# Protein content of adult zebrafish telencephalon (bottom-up, label-free) [1-352 of 705]

Telencephalon was hand-dissected from frozen brains of adult male zebrafish and pooled across five fish. Proteins were extracted in urea buffer, digested and analysed by capillary zone electrophoresis coupled to tandem mass spectrometry. The telencephalon is the fish forebrain region that includes the pallium and subpallium, which are counterparts of mammalian cortex and basal ganglia.

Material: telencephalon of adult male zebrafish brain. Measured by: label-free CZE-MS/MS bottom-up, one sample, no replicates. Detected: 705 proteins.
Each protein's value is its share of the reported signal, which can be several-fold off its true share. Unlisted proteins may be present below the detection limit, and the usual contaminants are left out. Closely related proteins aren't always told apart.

rank	gene	name	amount (ppm)
1	epd	Ependymin	100000
2	tuba1c	Tubulin alpha chain	49000
3	actbb	Actin, cytoplasmic 2	45000
4	hbaa1	Hemoglobin subunit alpha	43000
5	si:ch211-5k11.8	Alpha globin-like	35000
6	tubb4b	Tubulin beta chain	26000
7	ano9a	Histone H2B	25000
8	ba2	Hemoglobin subunit beta-2	19000
9	ckbb	creatine kinase	18000
10	mbpa	Myelin basic protein	14000
11	gapdh-2	Glyceraldehyde-3-phosphate dehydrogenase 2	11000
12	tuba2	Tubulin alpha chain	9800
13	aldocb	Fructose-bisphosphate aldolase C-B	9700
14	h2ax	Histone H2AX	9500
15	ywhaba	14-3-3 protein beta/alpha-A	8300
16	tmsb4x	Thymosin beta	8300
17	gpm6ab	Glycoprotein M6Ab	7700
18	camk2b	calcium/calmodulin-dependent protein kinase	7700
19	eno1a	phosphopyruvate hydratase	6700
20	atp1a3a	Sodium/potassium-transporting ATPase subunit alpha	6500
21	fj33a08	Tubulin beta chain	6300
22	vat1	Synaptic vesicle membrane protein VAT-1 homolog	6200
23	camk2b1	calcium/calmodulin-dependent protein kinase	6100
24	tubb1	Tubulin beta chain	6100
25	tubb2b	Tubulin beta chain	6100
26	LOC570405	Histone H3-like	5400
27	cfl1	Cofilin-1	5400
28	ppiab	Peptidyl-prolyl cis-trans isomerase	5400
29	atp1a1b	Sodium/potassium-transporting ATPase subunit alpha	5300
30	gpia	Glucose-6-phosphate isomerase	5300
31	vamp2	Vesicle-associated membrane protein 2	5300
32	gnb1	Guanine nucleotide-binding protein G(I)/G(S)/G(T) subunit beta-1	5200
33	rpl17	Large ribosomal subunit protein uL22	5200
34	atp5f1b	ATP synthase subunit beta	5000
35	glula	Glutamine synthetase	5000
36	mpz	Myelin protein P0 isoform X1	4800
37	ywhag1	14-3-3 protein gamma-1	4500
38	pkma	Pyruvate kinase	4200
39	ldhba	L-lactate dehydrogenase B-A chain	4200
40	rpl18a	Large ribosomal subunit protein eL20	4100
41	dpysl2b	Collapsin response mediator protein 2	4100
42	calm1a	Calmodulin	4000
43	cd59	CD59 molecule (CD59 blood group)	3900
44	sypa	Synaptophysin	3800
45	camk2a	calcium/calmodulin-dependent protein kinase	3700
46	slc25a5	ADP/ATP translocase	3700
47	stx1b	Syntaxin-1B	3700
48	atp5fa1	ATP synthase subunit alpha	3600
49	dpysl5a	Collapsin response mediator protein 5.1	3600
50	pgam1b	Phosphoglycerate mutase	3500
51	slc1a2b	Amino acid transporter	3500
52	gpm6aa	DMbeta1	3300
53	tubb4bl	Tubulin beta chain	3100
54	cirbpa	Cold inducible RNA binding protein	3100
55	snap25a	Synaptosomal-associated protein 25-A	2800
56	gdi1	Rab GDP dissociation inhibitor	2800
57	erc1b	ELKS/Rab6-interacting/CAST family member 1 isoform X9	2800
58	hbba2	Hemoglobin, beta adult 2	2700
59	hspa8	Heat shock cognate 71 kDa protein	2700
60	gnao1a	Guanine nucleotide binding protein (G protein), alpha activating activity polypeptide O	2700
61	s100b	Protein S100-B	2700
62	mdh2	Malate dehydrogenase	2600
63	hpx	Hemopexin	2500
64	si:ch73-368j24.13	Histone H2A	2500
65	atp5pf	ATP synthase-coupling factor 6, mitochondrial	2500
66	stxbp1a	Syntaxin-binding protein 1	2400
67	ppiaa	Peptidyl-prolyl cis-trans isomerase	2400
68	hmgn2	High mobility group nucleosomal-binding domain 2	2400
69	aldoaa	Fructose-bisphosphate aldolase	2400
70	ywhaqb	14-3-3 protein theta	2400
71	mdh1aa	Malate dehydrogenase	2300
72	fabp7a	Brain-type fatty acid-binding protein	2300
73	myo5aa	Unconventional myosin-Va isoform X3	2300
74	syn1	Synapsin I	2200
75	cox4i1	Cytochrome c oxidase subunit 4	2200
76	uchl1	Ubiquitin carboxyl-terminal hydrolase	2100
77	ywhabl	Tyrosine 3-monooxygenase/tryptophan 5-monooxygenase activation protein, beta polypeptide like	2000
78	si:ch211-251b21.1	Glutamate receptor	2000
79	atp6v1g1	V-type proton ATPase subunit G	2000
80	ckmt1	creatine kinase	2000
81	cox6b1	Cytochrome c oxidase subunit	1900
82	sv2a	Synaptic vesicle glycoprotein 2A	1900
83	ywhag2	14-3-3 protein gamma-1	1900
84	stmn1b	Stathmin	1900
85	basp1	Brain acid soluble protein 1 homolog	1900
86	slc1a3b	Amino acid transporter	1900
87	dpysl2a	Dihydropyrimidinase-related protein 2	1900
88	si:dkey-276j7.1	Si:dkey-276j7.1	1900
89	maptb	Microtubule-associated protein	1900
90	idh2	Isocitrate dehydrogenase	1900
91	eef1a1a	Elongation factor 1-alpha	1900
92	inab	Internexin neuronal intermediate filament protein, alpha b	1900
93	nsfa	Vesicle-fusing ATPase	1900
94	atp6v1b2	Vacuolar proton pump subunit B	1900
95	slc25a3b	Solute carrier family 25 member 3	1800
96	apoa1b	Apolipoprotein A-I precursor	1700
97	iqce	IQ domain-containing protein E	1700
98	mgarpa	Protein MGARP isoform 2	1700
99	cyc	Cytochrome c	1700
100	tpi1b	Triosephosphate isomerase B	1700
101	eno2	phosphopyruvate hydratase	1700
102	ywhae2	Tyrosine 3-monooxygenase/tryptophan 5-monooxygenase activation protein, epsilon polypeptide 2	1700
103	vdac3	Voltage-dependent anion-selective channel protein 3 isoform X3	1600
104	cltcb	Clathrin heavy chain	1600
105	ywhabb	14-3-3 protein beta/alpha-B	1600
106	tubb2	Tubulin beta chain	1600
107	dpysl3	Dihydropyrimidinase-related protein 3	1600
108	atp5pd	ATP synthase subunit d, mitochondrial	1600
109	pgk1	Phosphoglycerate kinase	1600
110	atp5mf	ATP synthase subunit f, mitochondrial	1600
111	rtn1a	Reticulon	1500
112	mt-co2	Cytochrome c oxidase subunit 2	1500
113	LOC563082	Complexin 2	1500
114	tfa	Serotransferrin	1400
115	fkbp1aa	peptidylprolyl isomerase	1400
116	rtn1b	Reticulon	1400
117	khdrbs1a	KH domain containing, RNA binding, signal transduction associated 1	1400
118	cox6c	Cytochrome c oxidase subunit 6C	1400
119	sh3gl2a	Endophilin-A1	1400
120	hk1	hexokinase	1400
121	aco2	Aconitate hydratase, mitochondrial	1300
122	got1	Aspartate aminotransferase	1300
123	prdx2	Peroxiredoxin-2	1300
124	slc17a6a	Vesicular glutamate transporter 2.2	1300
125	rhoac/rhoaa/rhoab/…	Rho-related GTP-binding protein RhoA-C	1300
126	atp6v1aa	H(+)-transporting two-sector ATPase	1300
127	gpm6ba	DMgamma1	1300
128	sptan1	Alpha II-spectrin	1300
129	vim	Vimentin	1200
130	si:ch211-113g11.6	Si:ch211-113g11.6 isoform X1	1200
131	atp5if1b	ATPase inhibitor B, mitochondrial	1200
132	atp1b3b	Sodium/potassium-transporting ATPase subunit beta	1200
133	vdac2	Vdac2 protein	1200
134	apoa2	Apolipoprotein A-II	1200
135	camk2d2	Calcium/calmodulin-dependent protein kinase type II delta 2 chain	1200
136	fscn1b	Fascin	1200
137	atp1b4	Sodium/potassium-transporting ATPase subunit beta	1200
138	tmsb2	Thymosin beta	1200
139	got2b	Aspartate aminotransferase	1100
140	ptmaa	Prothymosin alpha-A	1100
141	dnajc5aa	DnaJ (Hsp40) homolog, subfamily C, member 5aa	1100
142	atp2b3b	Calcium-transporting ATPase	1100
143	pcsk1nl	Proprotein convertase subtilisin/kexin type 1 inhibitor, like precursor	1100
144	mapta	Microtubule-associated protein	1100
145	gatad2ab	GATA zinc finger domain containing 2A	1100
146	snap91b	Clathrin coat assembly protein AP180 isoform X1	1100
147	map4l	Microtubule-associated protein	1100
148	LOC100333482	Tubulin polymerization-promoting protein	1100
149	gnb4b	Guanine nucleotide-binding protein (G protein), beta polypeptide 4b	1100
150	atp6v0a1b	V-type proton ATPase subunit a	1100
151	dpysl4	Dihydropyrimidinase-like 4	1100
152	rab42a	RAB42, member RAS oncogene family a	1100
153	syt1a	Synaptotagmin	1100
154	stxbp1b	Syntaxin-binding protein 1	1100
155	gdi2	Rab GDP dissociation inhibitor	1100
156	sod1	Superoxide dismutase [Cu-Zn]	1000
157	ldha	L-lactate dehydrogenase A chain	1000
158	tpm3	Tropomyosin 3	1000
159	atp1a1a.1	Sodium/potassium-transporting ATPase subunit alpha	1000
160	mt2/mt	Metallothionein-2	1000
161	nrgna	Neurogranin	1000
162	ndrg2	Protein NDRG2	1000
163	dnm3b	Dynamin-2	1000
164	hsp90ab1	Heat shock protein HSP 90-beta	1000
165	cap1	Adenylyl cyclase-associated protein	1000
166	snap25b	Synaptosomal-associated protein 25-B	1000
167	atp5pb	ATP synthase subunit b	1000
168	gja1	Gap junction alpha-1 protein	1000
169	cirbpb	Cold-inducible RNA-binding protein isoform 1	1000
170	sncgb	Synuclein, gamma b (Breast cancer-specific protein 1) isoform X1	1000
171	zgc:158660	Sidoreflexin	1000
172	pygmb	Alpha-1,4 glucan phosphorylase	980
173	atp6v1e1b	V-type proton ATPase subunit E 1	980
174	mapk3	Mitogen-activated protein kinase	970
175	pdhb	Pyruvate dehydrogenase E1 component subunit beta	970
176	hmgb1a	High mobility group box 1a	970
177	nptna	Neuroplastin a	970
178	eno1b	phosphopyruvate hydratase	960
179	hnrnpaba	Heterogeneous nuclear ribonucleoprotein A/B isoform X1	940
180	si:ch211-114n24.6	Tubulin alpha chain	940
181	rpl4	60S ribosomal protein L4	940
182	cox6a1	Cytochrome c oxidase subunit	940
183	atp5po	ATP synthase subunit O, mitochondrial	940
184	atp1b2a	Sodium/potassium-transporting ATPase subunit beta	930
185	ap2a1	AP-2 complex subunit alpha	930
186	tmsb1	Thymosin beta	920
187	ppp3ccb	Serine/threonine-protein phosphatase	910
188	cox5ba	Cytochrome c oxidase subunit 5B, mitochondrial	900
189	vdac1	Vdac1 protein	890
190	ube2na	Ube2n protein	890
191	gpm6bb	Glycoprotein M6Bb	890
192	tktb	Tkt protein	880
193	sptbn1	Spectrin beta chain	880
194	rac3a	Rac family small GTPase 3a	880
195	pfkpa	ATP-dependent 6-phosphofructokinase	880
196	syn2b	Synapsin IIb	870
197	napba	Zgc:112161	860
198	clta	Clathrin light chain	860
199	serpina1	Serine (Or cysteine) proteinase inhibitor, clade A (Alpha-1 antiproteinase, antitrypsin), member 1	850
200	atp2b1a	Calcium-transporting ATPase	850
201	hnrnpa0b	Heterogeneous nuclear ribonucleoprotein A0	850
202	marcksl1b	MARCKS-related protein 1-B	840
203	cox5ab	Cytochrome c oxidase subunit 5A, mitochondrial	840
204	ap2m1b/ap2m1a	AP-2 complex subunit mu-B	840
205	pvalb7	Parvalbumin-7	810
206	atp6v0d1	V-type proton ATPase subunit d 1	810
207	cox5aa	Cytochrome c oxidase subunit 5A, mitochondrial	800
208	uqcrh	Cytochrome b-c1 complex subunit 6	800
209	rtn3	Reticulon	790
210	ptmab	Prothymosin alpha-B	790
211	rab3ab	Ras-related protein Rab-3	790
212	rps15	40S ribosomal protein S15	780
213	gstr	Glutathione S-transferase rho	780
214	fscn1a	Fascin	780
215	tuba1b	Tubulin alpha chain	780
216	dpysl5b	Collapsin response mediator protein 5.2	770
217	tubb5	Tubulin beta chain	770
218	hint1	Histidine triad nucleotide-binding protein 1	760
219	ywhae1	14-3-3 protein epsilon	750
220	sh3gl2b	SH3-domain GRB2-like 2-like	750
221	ggctb	gamma-glutamylcyclotransferase	740
222	marcksb	Myristoylated alanine-rich protein kinase C substrate b	740
223	scg2b	Secretogranin-2b	740
224	mapk1	Mitogen-activated protein kinase	730
225	uqcrc1	Cytochrome b-c1 complex subunit 1, mitochondrial	730
226	psd3l	PH and SEC7 domain-containing protein 3	730
227	dhrs12la	Short chain dehydrogenase/reductase	710
228	coro1cb	Coronin	710
229	si:ch211-288g17.3	Chromosomal protein D1	700
230	atp5meb	ATP synthase subunit e, mitochondrial	700
231	eef2l2	Elongation factor 2	690
232	cahz	Carbonic anhydrase	690
233	hmga1a	High mobility group AT-hook 1a	690
234	sypb	Synaptophysin b	690
235	gnb1b	Gnb1l protein	680
236	micos10	MICOS complex subunit MIC10	680
237	ywhaz	Tyrosine 3-monooxygenase/tryptophan 5-monooxygenase activation protein, zeta polypeptide	670
238	ywhaqa	14-3-3 protein theta	670
239	h1-0	H1.0 linker histone	650
240	neff1	Neurofilament light polypeptide	650
241	gstp1.2	Glutathione S-transferase	640
242	ndrg3a	Ndrg family member 3a	640
243	ncam1a	NCAM	640
244	dnm1a	dynamin GTPase	640
245	hbaa2	Hemoglobin, alpha adult 2	640
246	ppp2cb	Serine/threonine-protein phosphatase	640
247	rab10	RAB10, member RAS oncogene family	630
248	map2	Microtubule-associated protein	630
249	ndufa4	Cytochrome c oxidase subunit NDUFA4	630
250	ywhah	14-3-3 protein eta	630
251	ccdc136b	Coiled-coil domain-containing 136b	630
252	ppp2r1ba	Protein phosphatase 2, regulatory subunit A, beta a	620
253	ap2b1	AP complex subunit beta	610
254	pacsin1a	Protein kinase C and casein kinase substrate in neurons 1a	610
255	atp6v1h	V-type proton ATPase subunit H	600
256	gatd3	Glutamine amidotransferase-like class 1 domain-containing protein 3, mitochondrial	600
257	pdha1a	Pyruvate dehydrogenase E1 component subunit alpha	590
258	anp32a	Acidic leucine-rich nuclear phosphoprotein 32 family member A	590
259	atp6v1c1a	V-type proton ATPase subunit C 1-A	590
260	ak1	Adenylate kinase isoenzyme 1	580
261	rab5c	RAB5C, member RAS oncogene family	580
262	septin3	Neuronal-specific septin-3	580
263	necab2	N-terminal EF-hand calcium-binding protein 2	580
264	stxbp6l	Syntaxin-binding protein 6	580
265	cdc42	Cell division control protein 42 homolog	570
266	cs	Citrate synthase, mitochondrial	570
267	atp5md	ATP synthase membrane subunit K, mitochondrial	570
268	map2k1	Dual specificity mitogen-activated protein kinase kinase 1	570
269	cltca	Clathrin heavy chain	570
270	camk2g1	calcium/calmodulin-dependent protein kinase	570
271	dynll1	Dynein light chain	570
272	cisd1	CDGSH iron sulfur domain 1	570
273	zgc:162944	Uncharacterized protein LOC569993	570
274	uqcrb	Cytochrome b-c1 complex subunit 7	570
275	uba1	Ubiquitin-like modifier-activating enzyme 1	570
276	pam	Peptidyl-glycine alpha-amidating monooxygenase isoform X1	560
277	gfap	Glial fibrillary acidic protein	560
278	rps27a	Ubiquitin-ribosomal protein eS31 fusion protein	550
279	atp5if1a	ATPase inhibitor A, mitochondrial	550
280	glud1b	glutamate dehydrogenase	550
281	atp5f1e	ATP synthase F1 subunit epsilon	530
282	septin6	Septin	530
283	tuba8l4	Tubulin alpha chain	530
284	atp1b1b	Sodium/potassium-transporting ATPase subunit beta	530
285	ppp3ca	Serine/threonine-protein phosphatase	530
286	atp2b4	ATPase plasma membrane Ca2+ transporting 4	530
287	capza1b	F-actin-capping protein subunit alpha	520
288	slc25a6	ADP/ATP translocase	510
289	gsna	Gelsolin	510
290	macroh2a2	Core histone macro-H2A	510
291	wdr1	WD repeat domain 1	510
292	cnrip1a	CB1 cannabinoid receptor-interacting protein 1	510
293	lasp1	LIM and SH3 domain protein 1	500
294	si:dkeyp-77h1.4	Si:dkeyp-77h1.4	500
295	cyc1	Cytochrome c-1	500
296	atp5mea	ATP synthase subunit e, mitochondrial	500
297	tagln3a	Tagln3 protein	500
298	rap1gds1	Rap1 GTPase-GDP dissociation stimulator 1	500
299	LOC563561	Myc box-dependent-interacting protein 1-like isoform X4	500
300	eif5a	Eukaryotic translation initiation factor 5A-1	490
301	uqcrq	Cytochrome b-c1 complex subunit 8	490
302	vapb	Vesicle-associated membrane protein-associated protein B/C isoform X1	490
303	hsp90aa1.2	Heat shock protein 90, alpha (cytosolic), class A member 1, tandem duplicate 2	490
304	glulb	Glutamine synthetase	490
305	uqcrfs1	Cytochrome b-c1 complex subunit Rieske, mitochondrial	480
306	hmgn7	High mobility group nucleosomal-binding domain 7	480
307	atp6v1ab	H(+)-transporting two-sector ATPase	480
308	map4k4	Mitogen-activated protein kinase kinase kinase kinase 4 isoform X2	480
309	ptgr1.1	Prostaglandin reductase 1	480
310	hspd1	60 kDa heat shock protein, mitochondrial	480
311	cspg5a	Chondroitin sulfate proteoglycan 5 isoform X10	480
312	sptbn2	Spectrin beta chain	470
313	atp5f1c	ATP synthase subunit gamma	470
314	rpsa	Small ribosomal subunit protein uS2	470
315	dnm1b	dynamin GTPase	470
316	eef1a	Elongation factor 1-alpha	460
317	elavl1a	ELAV-like protein	460
318	lgals2a	Galectin	460
319	gnb2	Gnb2 protein	460
320	fetub	Fetuin B	460
321	cmpk	UMP-CMP kinase	460
322	actn4	Alpha-actinin-4 isoform X6	460
323	septin7b	Septin	460
324	gpr37l1b	G protein-coupled receptor 37-like 1b	460
325	prdx5	Peroxiredoxin-5	450
326	spen	Msx2-interacting protein isoform X2	450
327	mapre3b	Microtubule-associated protein RP/EB family member 3	440
328	rps6	40S ribosomal protein S6	440
329	tpi1a	Triosephosphate isomerase A	440
330	psma5	Proteasome subunit alpha type	430
331	apoa1a	Apolipoprotein A-Ia	430
332	inaa	Alpha-internexin	430
333	atp6v1ba	Vacuolar proton pump subunit B	430
334	rps16	40S ribosomal protein S16	430
335	ncam1b	Neural cell adhesion molecule 1b isoform X1	430
336	hmgn3	High mobility group nucleosome-binding domain-containing protein 3 isoform 4	430
337	vcp	Transitional endoplasmic reticulum ATPase	420
338	hnrnpa1a	Heterogeneous nuclear ribonucleoprotein A1	420
339	negr1	Kilon	420
340	pfn2a	Profilin	420
341	dldh	Dihydrolipoyl dehydrogenase	420
342	pin1	Peptidyl-prolyl cis-trans isomerase	410
343	hdgfl3	Hepatoma-derived growth factor-related protein 3	410
344	nnt	proton-translocating NAD(P)(+) transhydrogenase	410
345	slc25a22a	Mitochondrial glutamate carrier 1-like	410
346	txndc17	Thioredoxin domain-containing protein 17	410
347	cnbpb	CCHC-type zinc finger, nucleic acid-binding protein b	410
348	cyfip1	Cytoplasmic FMR1-interacting protein 1 homolog	410
349	ndrg4	Protein NDRG4 isoform X3	410
350	palm1b	Paralemmin-1	410
351	map1ab	Microtubule-associated protein 1Ab	400
352	cp	Ceruloplasmin	400

Ependymin leads the list. It is a secreted glycoprotein that is very abundant in fish brain and cerebrospinal fluid. Hemoglobin chains rank high because of blood left in the dissected tissue, and synaptic proteins such as CaMKII subunits, synaptophysin, syntaxin-1B and VAMP2 are well represented.